Acsl1 – Long-chain-fatty-acid--CoA ligase 1 in Mus musculus (entries 1 to 263 of 526)

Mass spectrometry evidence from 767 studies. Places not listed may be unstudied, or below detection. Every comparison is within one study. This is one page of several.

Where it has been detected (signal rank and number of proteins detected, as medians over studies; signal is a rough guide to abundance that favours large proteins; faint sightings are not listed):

gonadal white adipocytes: no. 12 of 7600 (1 study)
gonadal adipose tissue: no. 21 of 6400 (1 study)
epididymal white adipose tissue: no. 41 of 4800 (5 studies, 31 to 87)
adipose tissue: no. 52 of 6500 (1 study)
sperm: no. 42 of 4200 (3 studies, 37 to 140)
subcutaneous white adipose tissue: no. 53 of 6100 (3 studies, 26 to 160)
brown adipose tissue: no. 47 of 3300 (11 studies, middle half 31 to 61)
subcutaneous adipose tissue: no. 64 of 6200 (2 studies, 18 to 110)
heart infarct border zone: no. 51 of 2900 (1 study)
diaphragm: no. 80 of 6100 (1 study)
gastric epithelial cells: no. 74 of 4400 (1 study)
right ventricle: no. 78 of 4800 (4 studies, 57 to 92)
left atrium: no. 83 of 5300 (2 studies, 73 to 93)
right atrium: no. 86 of 5500 (2 studies, 67 to 100)
liver: no. 83 of 4300 (97 studies, middle half 51 to 130)
cardiomyocytes: no. 50 of 1600 (4 studies, 45 to 140)
gonadal white adipose tissue: no. 43 of 1000 (1 study)
left ventricle: no. 92 of 4700 (6 studies, 37 to 130)
hepatocytes: no. 82 of 3600 (6 studies, 20 to 550)
visceral adipose tissue: no. 120 of 6300 (2 studies, 22 to 210)
heart left ventricle: no. 74 of 2500 (8 studies, middle half 66 to 86)
tendon: no. 88 of 3600 (1 study)
heart: no. 88 of 3300 (40 studies, middle half 49 to 120)
muscle: no. 92 of 3500 (3 studies, 80 to 99)
alveolar type 2 cells: no. 120 of 3700 (1 study)
muscle-tendon junction: no. 120 of 3400 (1 study)
kidney tubules: no. 170 of 6100 (2 studies, 160 to 180)
triceps brachii muscle: no. 110 of 2000 (1 study)
back skin: no. 160 of 3600 (1 study)
skeletal muscle: no. 160 of 3200 (17 studies, middle half 140 to 230)
extensor digitorum longus muscle: no. 170 of 3400 (2 studies, 86 to 260)
soleus muscle: no. 150 of 2500 (8 studies, middle half 80 to 160)
rectus femoris muscle: no. 160 of 2700 (1 study)
primary hepatocytes: no. 220 of 4900 (2 studies, 110 to 320)
kidney (Mus musculus with Mouse kidney parvovirus): no. 150 of 2100 (1 study)
flexor digitorum brevis muscle: no. 140 of 1700 (1 study)
quadriceps muscle: no. 200 of 3100 (3 studies, 92 to 470)
N9 microglia: no. 290 of 6300 (1 study)
kidney: no. 250 of 4600 (27 studies, middle half 100 to 390)
thoracic aorta: no. 250 of 4400 (2 studies, 100 to 400)
hepatoma cells: no. 380 of 8600 (1 study)
submandibular gland: no. 260 of 3900 (1 study)
tibialis anterior muscle: no. 190 of 1900 (4 studies, 110 to 310)
back skin dermis: no. 200 of 1900 (1 study)
bone marrow-derived dendritic cells (Mus musculus with Murine coronavirus): no. 240 of 2600 (1 study)
aortic root: no. 240 of 2400 (1 study)
gastrocnemius muscle: no. 230 of 2300 (8 studies, middle half 210 to 260)
liver-recruited macrophages: no. 330 of 4600 (1 study)
skeletal muscle fibers: no. 210 of 1700 (2 studies, 70 to 350)
type II pneumocytes: no. 220 of 1600 (1 study)
lymph node fibroblastic reticular cells: no. 280 of 2800 (1 study)
germinal vesicle oocytes: no. 330 of 3800 (2 studies, 280 to 380)
late 2-cell embryo: no. 390 of 5200 (2 studies, 300 to 490)
plantaris muscle: no. 96 of 300 (1 study)
mammary xenograft tumor (Homo sapiens with Mus musculus): no. 540 of 8100 (1 study)
aorta: no. 310 of 2800 (6 studies, 140 to 890)
ear dermis: no. 270 of 2000 (1 study)
circle of Willis: no. 390 of 4000 (1 study)
late 1-cell embryo: no. 450 of 5200 (2 studies, 330 to 560)
spermatocytes: no. 550 of 7000 (1 study)
MII oocytes: no. 410 of 3800 (4 studies, 340 to 570)
Hoxb8-derived neutrophils: no. 420 of 3900 (1 study)
trachea: no. 240 of 1300 (1 study)
bone marrow neutrophils: no. 420 of 3700 (4 studies, 300 to 600)
NSC-34 cells: no. 560 of 6300 (1 study)
lacrimal gland: no. 270 of 1500 (1 study)
2-cell embryo: no. 320 of 1800 (2 studies)
spinal cord macrophages: no. 670 of 8400 (1 study)
liver sinusoidal endothelial cells: no. 610 of 6500 (1 study)
4-cell embryo: no. 320 of 1700 (4 studies, 290 to 480)
hippocampal graft (Homo sapiens with Mus musculus): no. 670 of 7600 (1 study)
reticulocytes: no. 340 of 2000 (1 study)
lung neutrophils: no. 500 of 4000 (2 studies, 380 to 620)
full-grown oocytes: no. 450 of 3200 (2 studies, 410 to 490)
dorsal root ganglion: no. 710 of 7900 (3 studies, 660 to 1900)
8-cell embryo: no. 350 of 1900 (4 studies, 280 to 600)
stomach: no. 710 of 7700 (3 studies, 550 to 860)
1-cell embryo: no. 370 of 2000 (2 studies, 330 to 410)
dentate gyrus: no. 580 of 4700 (1 study)
colon epithelium (Mus musculus with Citrobacter rodentium): no. 680 of 6300 (1 study)
paw skin: no. 720 of 6900 (2 studies, 340 to 1100)
lung: no. 620 of 5000 (21 studies, middle half 490 to 900)
colon epithelial cells: no. 660 of 5800 (4 studies, 47 to 990)
carotid artery: no. 150 of 300 (1 study)
metaphase II oocytes: no. 370 of 1600 (1 study)
aortic arch: no. 380 of 1700 (3 studies, 110 to 990)
prostate: no. 510 of 3100 (2 studies, 400 to 620)
glomerulus: no. 610 of 4200 (5 studies, 130 to 3500)
intestinal crypt (Paneth cell-enriched): no. 310 of 1000 (1 study)
mini-oocytes: no. 780 of 6000 (1 study)
B16-F10 cells: no. 870 of 7400 (1 study)
sublingual gland: no. 630 of 3900 (1 study)
heart endothelial cells: no. 290 of 820 (1 study)
prefrontal cortex: no. 780 of 5600 (4 studies, 640 to 1700)
MIN6 cells: no. 800 of 5600 (2 studies, 500 to 1100)
dorsal root ganglion macrophages: no. 460 of 1900 (1 study)
morula: no. 540 of 2400 (4 studies, 380 to 1500)
alveolar macrophages: no. 690 of 4000 (1 study)
forebrain: no. 950 of 7600 (1 study)
Paneth cells: no. 740 of 4600 (1 study)
oocytes: no. 490 of 2000 (8 studies, middle half 310 to 710)
reprogrammed hepatocytes: no. 680 of 3800 (1 study)
hepatocellular carcinoma tumor: no. 370 of 1100 (1 study)
Paneth cells (Mus musculus with Salmonella enterica): no. 750 of 4600 (1 study)
kidney cortex: no. 470 of 1800 (1 study)
thalamus: no. 1100 of 8800 (1 study)
superior mesenteric artery: no. 560 of 2400 (1 study)
sciatic nerve: no. 910 of 6400 (5 studies, 130 to 2100)
glomeruli: no. 1200 of 9700 (1 study)
oocytes and preimplantation embryos: no. 620 of 2600 (1 study)
preosteoclasts: no. 920 of 5600 (1 study)
osteoclasts: no. 720 of 3400 (1 study)
spermatogonia: no. 960 of 5900 (2 studies, 870 to 1100)
NCU10K cells: no. 750 of 3600 (1 study)
cecum: no. 820 of 4200 (1 study)
intestine: no. 990 of 6000 (4 studies, 190 to 1800)
bone marrow: no. 870 of 4400 (4 studies, 620 to 990)
cortical astrocytes: no. 1100 of 6500 (1 study)
B16 cells: no. 980 of 5600 (1 study)
thymus: no. 1200 of 7900 (2 studies, 1100 to 1300)
pancreas: no. 1100 of 7000 (3 studies, 1100 to 1500)
retina: no. 760 of 3000 (14 studies, middle half 600 to 1200)
skin: no. 700 of 2600 (3 studies, 250 to 900)
neural retina: no. 1100 of 6200 (2 studies, 750 to 1500)
preCFU-E bone marrow progenitors: no. 970 of 4400 (1 study)
ileum: no. 900 of 3800 (2 studies, 570 to 1200)
Neuro-2a cells: no. 860 of 3500 (3 studies, 860 to 1300)
Hepa 1-6 cells: no. 1200 of 6100 (2 studies, 710 to 1600)
cerebral microvessels: no. 710 of 2300 (1 study)
ML-1 cells: no. 1200 of 7000 (1 study)
lung tumor: no. 1100 of 5000 (2 studies, 980 to 1100)
blood myeloid cells: no. 1200 of 6000 (1 study)
jejunum: no. 1000 of 4500 (4 studies, 340 to 2100)
lineage-negative bone marrow cells: no. 960 of 4000 (1 study)
liver endothelial cells: no. 970 of 4100 (1 study)
bone marrow-derived dendritic cells: no. 820 of 2900 (2 studies, 470 to 1200)
Hoxb8-derived macrophages: no. 1000 of 4300 (1 study)
BV-2 cells: no. 1200 of 6000 (5 studies, 590 to 1900)
intestinal smooth muscle: no. 490 of 960 (1 study)
lung fibroblasts: no. 1300 of 7100 (1 study)
cornea: no. 510 of 1000 (2 studies, 490 to 540)
cultured microglia: no. 1400 of 7000 (1 study)
mixed forebrain culture: no. 940 of 3300 (1 study)
blood progenitor cells: no. 1500 of 8300 (1 study)
spleen: no. 1400 of 7500 (9 studies, middle half 1200 to 1600)
primary neurons: no. 1600 of 9200 (1 study)
splenic red pulp macrophages: no. 1300 of 6400 (1 study)
round spermatids: no. 1300 of 6100 (2 studies, 1100 to 1600)
corpus callosum: no. 1200 of 5100 (2 studies, 970 to 1400)
small intestine epithelium: no. 1100 of 4200 (2 studies, 1100 to 1200)
intestinal villus: no. 550 of 1000 (1 study)
skeletal muscle endothelial cells: no. 490 of 810 (1 study)
distal colon: no. 1300 of 6000 (1 study)
macrophages: no. 1300 of 5500 (2 studies, 1200 to 1400)
blastocyst: no. 1100 of 4200 (3 studies, 570 to 1300)
bone marrow-derived macrophages: no. 1200 of 4300 (12 studies, middle half 770 to 1300)
J774A.1 cells: no. 1400 of 5900 (1 study)
AML cells: no. 1300 of 5600 (1 study)
pelvis: no. 1400 of 6100 (1 study)
brainstem: no. 1300 of 5000 (2 studies, 830 to 1700)
tear fluid: no. 680 of 1300 (2 studies, 630 to 720)
brain: no. 1400 of 5200 (38 studies, middle half 970 to 1900)
microglia: no. 1400 of 5600 (10 studies, middle half 1100 to 1700)
brain endothelial cells: no. 1300 of 4900 (4 studies, 870 to 1500)
nucleus accumbens: no. 1200 of 3600 (2 studies, 1100 to 1200)
intestinal organoids: no. 1300 of 4600 (3 studies, 1300 to 1600)
proximal colon: no. 1500 of 5900 (1 study)
forearm bone: no. 1500 of 6400 (1 study)
cornea (Mus musculus with Homo sapiens): no. 560 of 830 (1 study)
calvaria: no. 1300 of 4600 (1 study)
cerebral cortex: no. 1600 of 6300 (11 studies, middle half 1300 to 1900)
lung adenocarcinoma cells: no. 1500 of 5500 (1 study)
cortex: no. 1300 of 4200 (3 studies, 720 to 1400)
peritoneal macrophages: no. 1700 of 6800 (1 study)
mesangial cells: no. 1200 of 3500 (1 study)
cultured hippocampal neurons: no. 1400 of 4400 (1 study)
bone marrow monocytes: no. 1300 of 4100 (1 study)
small intestine: no. 1600 of 6000 (2 studies)
blood basophils: no. 1300 of 3700 (1 study)
rod photoreceptors: no. 690 of 1100 (1 study)
striatum: no. 1600 of 5700 (7 studies, 760 to 2300)
forepaw: no. 1300 of 3500 (1 study)
leukemia stem cells: no. 1700 of 6100 (2 studies, 890 to 2500)
podocytes: no. 1600 of 5500 (2 studies, 1300 to 1900)
bone marrow inflammatory monocytes: no. 1800 of 6700 (1 study)
large intestine: no. 1900 of 7300 (1 study)
hippocampal neurons: no. 1900 of 7300 (2 studies, 1800 to 2000)
glomerular endothelial cells: no. 1400 of 4000 (1 study)
immortalized bone marrow-derived macrophages: no. 1600 of 5400 (2 studies, 1100 to 2100)
kidney glomerulus: no. 2100 of 8800 (1 study)
hypothalamus: no. 1800 of 6300 (5 studies, 1400 to 2200)
pancreatic cancer organoids: no. 1600 of 5100 (1 study)
embryo: no. 1700 of 5400 (2 studies, 600 to 2800)
cortical thymic epithelial cells: no. 1300 of 2900 (1 study)
femur: no. 1900 of 6200 (1 study)
synovial fluid: no. 1000 of 2000 (1 study)
hippocampus: no. 1600 of 4500 (36 studies, middle half 1100 to 1900)
intestinal epithelial cells: no. 2000 of 7300 (1 study)
abscess interface (Mus musculus with Staphylococcus aureus): no. 1100 of 2200 (1 study)
hippocampal CA pyramidal cell layer: no. 1500 of 3800 (1 study)
testis: no. 1800 of 5500 (8 studies, middle half 1400 to 1800)
ovary: no. 2000 of 6900 (2 studies, 1300 to 2700)
cardiac outflow tract: no. 1900 of 6200 (1 study)
spinal cord: no. 1400 of 3300 (3 studies, 810 to 2700)
colon: no. 1500 of 3700 (10 studies, middle half 1200 to 2300)
preMegE bone marrow progenitors: no. 1600 of 4200 (1 study)
Hoxb8 progenitor cells: no. 1800 of 4800 (1 study)
neuroblastoma tumor: no. 2300 of 8200 (2 studies, 1400 to 3300)
pluripotent stem cells: no. 2200 of 7000 (1 study)
pancreatic islets: no. 2200 of 7200 (4 studies, 1700 to 2600)
muscle stem cells: no. 2000 of 5900 (2 studies, 1400 to 2600)
hematopoietic progenitor cells: no. 2100 of 6600 (1 study)
bone marrow pro/pre-B cells: no. 1700 of 4200 (1 study)
saliva: no. 1400 of 2700 (1 study)
bone marrow-derived macrophages (Mus musculus with Mycobacterium avium): no. 1200 of 2100 (1 study)
dentate gyrus granule cell layer: no. 1700 of 3700 (1 study)
kidney abscess (Mus musculus with Staphylococcus aureus): no. 1200 of 2100 (1 study)
astrocytes: no. 2200 of 6800 (2 studies, 1800 to 2700)
gastruloids: no. 1900 of 5000 (1 study)
forebrain excitatory neurons: no. 1900 of 4700 (1 study)
spleen B cells: no. 2100 of 5900 (2 studies, 1900 to 2300)
monocytic MDSCs: no. 1200 of 1900 (1 study)
IMG microglial cells: no. 2500 of 7700 (2 studies, 2400 to 2500)
frontal cortex: no. 2100 of 5400 (2 studies, 1600 to 2600)
B cells: no. 2200 of 6000 (3 studies, 1000 to 2800)
NIH-3T3 cells: no. 2100 of 5300 (6 studies, 1400 to 3900)
cortical neurons: no. 2000 of 4900 (7 studies, 960 to 2700)
MPC3 cells: no. 1500 of 2500 (1 study)
cortical GFP-negative cells: no. 1800 of 3900 (2 studies, 1800 to 1900)
inhibitory forebrain neurons: no. 1800 of 3800 (1 study)
MH22a cells: no. 2300 of 6300 (1 study)
embryonic stem cells: no. 2100 of 5000 (21 studies, middle half 1600 to 2800)
colon (Mus musculus with Citrobacter rodentium): no. 2000 of 4700 (1 study)
fetal liver HSPCs: no. 1800 of 3800 (1 study)
RAW264.7 cells: no. 2200 of 5100 (4 studies, 1800 to 2400)
olfactory bulb: no. 2200 of 5200 (2 studies, 2000 to 2400)
GT1-7 cells: no. 1900 of 3700 (1 study)
LLC cells: no. 2300 of 5500 (1 study)
immortalized macrophages: no. 2200 of 4900 (1 study)
pre-B cells: no. 1800 of 3100 (1 study)
CD4+ T cells: no. 2700 of 7100 (3 studies, 2000 to 4900)
cerebellum: no. 2100 of 4400 (10 studies, middle half 1500 to 2300)
activated B cells: no. 2800 of 7800 (2 studies, 2700 to 2900)
cortico-hippocampal neurons: no. 2000 of 3800 (1 study)
Ba/F3 cells: no. 2400 of 5300 (2 studies, 2400 to 2500)
ventral tegmental area: no. 1900 of 3200 (1 study)
BMA3.1A7 cells: no. 2500 of 5500 (1 study)
MutuDC cells: no. 2700 of 6400 (1 study)
embryonic fibroblasts: no. 2800 of 6400 (18 studies, middle half 2100 to 3700)
3T3-L1 adipocytes: no. 1900 of 3000 (1 study)
midbrain: no. 2500 of 5100 (1 study)
primary myoblasts: no. 2500 of 5000 (2 studies, 2400 to 2700)
C2C12 cells: no. 2800 of 6100 (2 studies, 1800 to 3800)
T-cell blasts: no. 2300 of 4100 (1 study)
fibroblasts: no. 2900 of 6400 (2 studies, 2500 to 3300)
mIMCD-3 cells: no. 2600 of 5100 (2 studies, 2500 to 2600)
calvarial osteoblasts: no. 2600 of 4800 (1 study)
nucleus pulposus: no. 2400 of 4300 (1 study)
KPK cells: no. 2300 of 3700 (1 study)
cortical cultures (Mus musculus with Human alphaherpesvirus 1): no. 2500 of 4100 (1 study)
cancer-associated fibroblasts: no. 2900 of 5500 (1 study)
embryo head: no. 3300 of 7400 (1 study)
Pfa1 cells: no. 2500 of 4100 (1 study)